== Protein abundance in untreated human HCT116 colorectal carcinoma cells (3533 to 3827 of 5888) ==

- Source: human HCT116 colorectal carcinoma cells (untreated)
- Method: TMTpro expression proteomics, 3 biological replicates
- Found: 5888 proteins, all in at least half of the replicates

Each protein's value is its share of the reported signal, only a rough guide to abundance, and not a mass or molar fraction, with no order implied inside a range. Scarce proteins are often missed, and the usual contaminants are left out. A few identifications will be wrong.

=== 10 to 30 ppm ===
- AAAS – Aladin
- ACSL4 – Long-chain-fatty-acid--CoA ligase 4
- ADAT2 – tRNA-specific adenosine deaminase 2
- AGK – Acylglycerol kinase, mitochondrial
- AKAP1 – A-kinase anchor protein 1, mitochondrial
- ALG13 – UDP-N-acetylglucosamine transferase subunit ALG13
- AMD1 – S-adenosylmethionine decarboxylase proenzyme
- ANAPC5 – Anaphase-promoting complex subunit 5
- ARHGAP27 – Rho GTPase-activating protein 27
- ARHGEF16 – Rho guanine nucleotide exchange factor 16
- ARMC6 – Armadillo repeat-containing protein 6
- ARMT1 – Damage-control phosphatase ARMT1
- ARPP19 – cAMP-regulated phosphoprotein 19
- ARRB2 – Beta-arrestin-2
- ASPSCR1 – Tether containing UBX domain for GLUT4
- ATF2 – Cyclic AMP-dependent transcription factor ATF-2
- ATF7IP – Activating transcription factor 7-interacting protein 1
- ATG101 – Autophagy-related protein 101
- ATG4B – Cysteine protease ATG4B
- ATN1 – Atrophin-1
- ATP5F1E – ATP synthase F(1) complex subunit epsilon, mitochondrial
- ATP5MG – ATP synthase F(0) complex subunit g, mitochondrial
- AUH – Methylglutaconyl-CoA hydratase, mitochondrial
- AURKB – Aurora kinase B
- B3GAT3 – Galactosylgalactosylxylosylprotein 3-beta-glucuronosyltransferase 3
- BAD – Bcl2-associated agonist of cell death
- BECN1 – Beclin-1
- BIRC5 – Baculoviral IAP repeat-containing protein 5
- BLM – RecQ-like DNA helicase BLM
- BORCS7 – BLOC-1-related complex subunit 7
- BPNT2 – Golgi-resident adenosine 3',5'-bisphosphate 3'-phosphatase
- BRAF – Serine/threonine-protein kinase B-raf
- BTAF1 – TATA-binding protein-associated factor 172
- C12orf57 – Protein C10
- C1orf174 – UPF0688 protein C1orf174
- CALB2 – Calretinin
- CAMSAP1 – Calmodulin-regulated spectrin-associated protein 1
- CASP8 – Caspase-8
- CCDC22 – Coiled-coil domain-containing protein 22
- CCDC85C – Coiled-coil domain-containing protein 85C
- CCNDBP1 – Cyclin-D1-binding protein 1
- CDC34 – Ubiquitin-conjugating enzyme E2 R1
- CDCA3 – Cell division cycle-associated protein 3
- CDH1 – Cadherin-1
- CDK2AP1 – Cyclin-dependent kinase 2-associated protein 1
- CDR2L – Cerebellar degeneration-related protein 2-like
- CEP131 – Centrosomal protein of 131 kDa
- CEP170B – Centrosomal protein of 170 kDa protein B
- CHCHD10 – Coiled-coil-helix-coiled-coil-helix domain-containing protein 10, mitochondrial
- CHML – Rab proteins geranylgeranyltransferase component A 2
- CHMP4C – Charged multivesicular body protein 4c
- CHMP7 – Charged multivesicular body protein 7
- CIR1 – Corepressor interacting with RBPJ 1
- CISD2 – CDGSH iron-sulfur domain-containing protein 2
- CLASRP – CLK4-associating serine/arginine rich protein
- COMMD2 – COMM domain-containing protein 2
- COMMD9 – COMM domain-containing protein 9
- COQ6 – Ubiquinone biosynthesis monooxygenase COQ6, mitochondrial
- CORO1A – Coronin-1A
- COX7A2 – Cytochrome c oxidase subunit 7A2, mitochondrial
- CPT1A – Carnitine O-palmitoyltransferase 1, liver isoform
- CRIP2 – Cysteine-rich protein 2
- CRLF3 – Cytokine receptor-like factor 3
- CTTNBP2NL – CTTNBP2 N-terminal-like protein
- CUEDC1 – CUE domain-containing protein 1
- CWC22 – Pre-mRNA-splicing factor CWC22 homolog
- CXorf38 – Uncharacterized protein CXorf38
- D2HGDH – D-2-hydroxyglutarate dehydrogenase, mitochondrial
- DDX12P – Putative ATP-dependent DNA helicase DDX12
- DHX37 – Probable ATP-dependent RNA helicase DHX37
- DHX40 – Probable ATP-dependent RNA helicase DHX40
- DNAAF10 – Dynein axonemal assembly factor 10
- DNAJA3 – DnaJ homolog subfamily A member 3, mitochondrial
- DNAJC11 – DnaJ homolog subfamily C member 11
- DNAJC13 – DnaJ homolog subfamily C member 13
- DOCK5 – Dedicator of cytokinesis protein 5
- DPCD – Protein DPCD
- DSN1 – Kinetochore-associated protein DSN1 homolog
- EDRF1 – Erythroid differentiation-related factor 1
- EEFSEC – Selenocysteine-specific elongation factor
- EHBP1L1 – EH domain-binding protein 1-like protein 1
- EIF1B – Eukaryotic translation initiation factor 1b
- ELOA – Elongin-A
- ELP6 – Elongator complex protein 6
- EPS8L1 – Epidermal growth factor receptor kinase substrate 8-like protein 1
- ERC2 – ERC protein 2
- EREG – Proepiregulin
- ERGIC3 – Endoplasmic reticulum-Golgi intermediate compartment protein 3
- EVPL – Envoplakin
- EXOC7 – Exocyst complex component 7
- EXOSC1 – Exosome complex component CSL4
- FAM118B – Protein FAM118B
- FAM83H – Protein FAM83H
- FBXO6 – F-box only protein 6
- FER – Tyrosine-protein kinase Fer
- FLYWCH2 – FLYWCH family member 2
- FRAS1 – Extracellular matrix organizing protein FRAS1
- GALK2 – N-acetylgalactosamine kinase
- GGNBP2 – Gametogenetin-binding protein 2
- GHITM – Growth hormone-inducible transmembrane protein
- GNA13 – Guanine nucleotide-binding protein subunit alpha-13
- GOPC – Golgi-associated PDZ and coiled-coil motif-containing protein
- GPRIN1 – G protein-regulated inducer of neurite outgrowth 1
- GPT2 – Alanine aminotransferase 2
- GSTZ1 – Maleylacetoacetate isomerase
- GTF3C3 – General transcription factor 3C polypeptide 3
- H2BC18 – Histone H2B type 2-F
- HACD2 – Very-long-chain (3R)-3-hydroxyacyl-CoA dehydratase 2
- HAUS1 – HAUS augmin-like complex subunit 1
- HCCS – Holocytochrome c-type synthase
- HDAC3 – Histone deacetylase 3
- HGH1 – Protein HGH1 homolog
- HOOK3 – Protein Hook homolog 3
- HSDL1 – Inactive hydroxysteroid dehydrogenase-like protein 1
- IBA57 – Iron-sulfur cluster assembly factor IBA57, mitochondrial
- IGFBP2 – Insulin-like growth factor-binding protein 2
- IMP4 – U3 small nucleolar ribonucleoprotein protein IMP4
- INF2 – Inverted formin-2
- INIP – SOSS complex subunit C
- ISCA1 – Iron-sulfur cluster assembly 1 homolog, mitochondrial
- KIFC1 – Kinesin-like protein KIFC1
- KMT2A – Histone-lysine N-methyltransferase 2A
- KNL1 – Outer kinetochore KNL1 complex subunit KNL1
- LAMP1 – Lysosome-associated membrane glycoprotein 1
- LBR – Delta(14)-sterol reductase LBR
- LPCAT1 – Lysophosphatidylcholine acyltransferase 1
- LRSAM1 – E3 ubiquitin-protein ligase LRSAM1
- LRWD1 – Leucine-rich repeat and WD repeat-containing protein 1
- LYRM2 – LYR motif-containing protein 2
- MACROD1 – ADP-ribose glycohydrolase MACROD1
- MAP2 – Microtubule-associated protein 2
- MDM4 – Protein Mdm4
- MDP1 – Magnesium-dependent phosphatase 1
- MED23 – Mediator of RNA polymerase II transcription subunit 23
- MED24 – Mediator of RNA polymerase II transcription subunit 24
- MEF2D – Myocyte-specific enhancer factor 2D
- MIA2 – Melanoma inhibitory activity protein 2
- MIOS – GATOR2 complex protein MIOS
- MIX23 – Protein MIX23
- MLEC – Malectin
- MLST8 – Target of rapamycin complex subunit LST8
- MOGS – Mannosyl-oligosaccharide glucosidase
- MPI – Mannose-6-phosphate isomerase
- MRE11 – Double-strand break repair protein MRE11
- MRPL15 – Large ribosomal subunit protein uL15m
- MRPL19 – Large ribosomal subunit protein bL19m
- MRPL4 – Large ribosomal subunit protein uL4m
- MRPL51 – Large ribosomal subunit protein mL51
- MRPS11 – Small ribosomal subunit protein uS11m
- MRPS17 – Small ribosomal subunit protein uS17m
- MRPS30 – Large ribosomal subunit protein mL65
- MT-CO2 – Cytochrome c oxidase subunit 2
- MTCL1 – Microtubule cross-linking factor 1
- MTFR1 – Mitochondrial fission regulator 1
- MTMR1 – Phosphatidylinositol-3-phosphate phosphatase MTMR1
- MYL6B – Myosin light chain 6B
- MYO5C – Unconventional myosin-Vc
- NACC1 – Nucleus accumbens-associated protein 1
- NCOR2 – Nuclear receptor corepressor 2
- NDUFA4 – Cytochrome c oxidase subunit NDUFA4
- NDUFA9 – NADH dehydrogenase [ubiquinone] 1 alpha subcomplex subunit 9, mitochondrial
- NDUFAF3 – NADH dehydrogenase [ubiquinone] 1 alpha subcomplex assembly factor 3
- NDUFAF4 – NADH dehydrogenase [ubiquinone] 1 alpha subcomplex assembly factor 4
- NDUFB10 – NADH dehydrogenase [ubiquinone] 1 beta subcomplex subunit 10
- NDUFS3 – NADH dehydrogenase [ubiquinone] iron-sulfur protein 3, mitochondrial
- NFYA – Nuclear transcription factor Y subunit alpha
- NHEJ1 – Non-homologous end-joining factor 1
- NHSL1 – NHS-like protein 1
- NIPBL – Nipped-B-like protein
- NME7 – Nucleoside diphosphate kinase homolog 7
- NMNAT1 – Nicotinamide/nicotinic acid mononucleotide adenylyltransferase 1
- NOA1 – Nitric oxide-associated protein 1
- NOTCH2 – Neurogenic locus notch homolog protein 2
- NR2F2 – COUP transcription factor 2
- NSD2 – Histone-lysine N-methyltransferase NSD2
- NT5C3A – Cytosolic 5'-nucleotidase 3A
- NUFIP1 – FMR1-interacting protein NUFIP1
- OSTF1 – Osteoclast-stimulating factor 1
- PAM16 – Mitochondrial import inner membrane translocase subunit TIM16
- PAN2 – PAN2-PAN3 deadenylation complex catalytic subunit PAN2
- PDSS2 – All trans-polyprenyl-diphosphate synthase PDSS2
- PEX14 – Peroxisomal membrane protein PEX14
- PGAM4 – Probable phosphoglycerate mutase 4
- PHC3 – Polyhomeotic-like protein 3
- PHLDA1 – Pleckstrin homology-like domain family A member 1
- PHLDA2 – Pleckstrin homology-like domain family A member 2
- PIH1D1 – PIH1 domain-containing protein 1
- PLEKHO2 – Pleckstrin homology domain-containing family O member 2
- POLR2F – DNA-directed RNA polymerases I, II, and III subunit RPABC2
- POLR2L – DNA-directed RNA polymerases I, II, and III subunit RPABC5
- POLR3C – DNA-directed RNA polymerase III subunit RPC3
- POTEI – POTE ankyrin domain family member I
- PPHLN1 – Periphilin-1
- PREB – Guanine nucleotide-exchange factor SEC12
- PRIM1 – DNA primase small subunit
- PRKAA1 – 5'-AMP-activated protein kinase catalytic subunit alpha-1
- PRKAR2B – cAMP-dependent protein kinase type II-beta regulatory subunit
- PRKCI – Protein kinase C iota type
- PTPRF – Receptor-type tyrosine-protein phosphatase F
- PUS3 – tRNA pseudouridine(38/39) synthase
- Q6ZSR9 – Uncharacterized protein FLJ45252
- QRICH1 – Transcriptional regulator QRICH1
- QRSL1 – Glutamyl-tRNA(Gln) amidotransferase subunit A, mitochondrial
- RAB11FIP5 – Rab11 family-interacting protein 5
- RAB3GAP2 – Rab3 GTPase-activating protein non-catalytic subunit
- RAB3IL1 – Guanine nucleotide exchange factor for Rab-3A
- RAB5IF – GEL complex subunit OPTI
- RABL3 – Rab-like protein 3
- RABL6 – Rab-like protein 6
- RAD18 – E3 ubiquitin-protein ligase RAD18
- RAD9A – Cell cycle checkpoint control protein RAD9A
- RANBP10 – Ran-binding protein 10
- RHOT2 – Mitochondrial Rho GTPase 2
- RIOK3 – Serine/threonine-protein kinase RIO3
- RIPK1 – Receptor-interacting serine/threonine-protein kinase 1
- SAFB2 – Scaffold attachment factor B2
- SAMD1 – Sterile alpha motif domain-containing protein 1
- SAMM50 – Sorting and assembly machinery component 50 homolog
- SCAMP2 – Secretory carrier-associated membrane protein 2
- SCD – Stearoyl-CoA desaturase
- SCO1 – Protein SCO1 homolog, mitochondrial
- SCRN2 – Secernin-2
- SDC4 – Syndecan-4
- SEC61B – Protein transport protein Sec61 subunit beta
- SEC63 – Translocation protein SEC63 homolog
- SENP6 – Sentrin-specific protease 6
- SENP8 – Sentrin-specific protease 8
- SETD1A – Histone-lysine N-methyltransferase SETD1A
- SH3GLB1 – Endophilin-B1
- SKA3 – Spindle and kinetochore-associated protein 3
- SLC27A4 – Long-chain fatty acid transport protein 4
- SLX9 – Ribosome biogenesis protein SLX9 homolog
- SMAD1 – Mothers against decapentaplegic homolog 1
- SMARCA4 – SWI/SNF-related matrix-associated actin-dependent regulator of chromatin subfamily A member 4
- SMG9 – Nonsense-mediated mRNA decay factor SMG9
- SNRNP27 – U4/U6.U5 small nuclear ribonucleoprotein 27 kDa protein
- SORBS3 – Vinexin
- SPC25 – Kinetochore protein Spc25
- SPCS3 – Signal peptidase complex subunit 3
- SPIN1 – Spindlin-1
- SPRYD7 – SPRY domain-containing protein 7
- SRPRB – Signal recognition particle receptor subunit beta
- SSR3 – Translocon-associated protein subunit gamma
- STAG1 – Cohesin subunit SA-1
- STAT3 – Signal transducer and activator of transcription 3
- STRBP – Spermatid perinuclear RNA-binding protein
- SUGP2 – SURP and G-patch domain-containing protein 2
- SUPT4H1 – Transcription elongation factor SPT4
- SVIL – Supervillin
- TAB2 – TGF-beta-activated kinase 1 and MAP3K7-binding protein 2
- TAF8 – Transcription initiation factor TFIID subunit 8
- TAGLN – Transgelin
- TCF20 – Transcription factor 20
- TEAD1 – Transcriptional enhancer factor TEF-1
- TELO2 – Telomere length regulation protein TEL2 homolog
- TFAP4 – Transcription factor AP-4
- TFB1M – Dimethyladenosine transferase 1, mitochondrial
- TGDS – dTDP-D-glucose 4,6-dehydratase
- TGOLN2 – Trans-Golgi network integral membrane protein 2
- THNSL1 – Threonine synthase-like 1
- TIMP1 – Metalloproteinase inhibitor 1
- TMEM109 – Voltage-gated monoatomic cation channel TMEM109
- TMEM205 – Transmembrane protein 205
- TMX1 – Thioredoxin-related transmembrane protein 1
- TOMM22 – Mitochondrial import receptor subunit TOM22 homolog
- TOP2B – DNA topoisomerase 2-beta
- TRIM16 – Tripartite motif-containing protein 16
- TRMT11 – tRNA (guanine(10)-N(2))-methyltransferase TRMT11
- TSC22D1 – TSC22 domain family protein 1
- TSR3 – 18S rRNA aminocarboxypropyltransferase
- TTN – Titin
- TUBA8 – Tubulin alpha-8 chain
- TUBGCP4 – Gamma-tubulin complex component 4
- UBE2W – Ubiquitin-conjugating enzyme E2 W
- UCK1 – Uridine-cytidine kinase 1
- USE1 – Vesicle transport protein USE1
- USP4 – Ubiquitin carboxyl-terminal hydrolase 4
- USP48 – Ubiquitin carboxyl-terminal hydrolase 48
- VAMP8 – Vesicle-associated membrane protein 8
- VIM – Vimentin
- VIRMA – Protein virilizer homolog
- VPS37A – Vacuolar protein sorting-associated protein 37A
- VRK1 – Serine/threonine-protein kinase VRK1
- WASF1 – Actin-binding protein WASF1
- WDR53 – WD repeat-containing protein 53
- WDSUB1 – WD repeat, SAM and U-box domain-containing protein 1
- WIPF3 – WAS/WASL-interacting protein family member 3
- XPOT – Exportin-T
- ZBTB8OS – Protein archease
- ZC3H7A – Zinc finger CCCH domain-containing protein 7A
- ZC3HC1 – Zinc finger C3HC-type protein 1
- ZFC3H1 – Zinc finger C3H1 domain-containing protein
- ZMPSTE24 – CAAX prenyl protease 1 homolog
- ZNF512 – Zinc finger protein 512
- ZNF629 – Zinc finger protein 629